Mesocricetus auratus Tmem192 – Transmembrane protein 192

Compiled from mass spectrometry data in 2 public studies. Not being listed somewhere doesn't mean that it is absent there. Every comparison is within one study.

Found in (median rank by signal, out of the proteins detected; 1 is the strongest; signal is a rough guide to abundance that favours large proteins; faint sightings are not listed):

- inferior colliculus — rank 3200 of 5000 (1 study)
- BHK-21 cells — rank 4600 of 7000 (1 study)

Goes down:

- hamster BHK-21 fibroblast cells | 4 °C cold exposure vs 37 °C | 1.5-fold (n=4)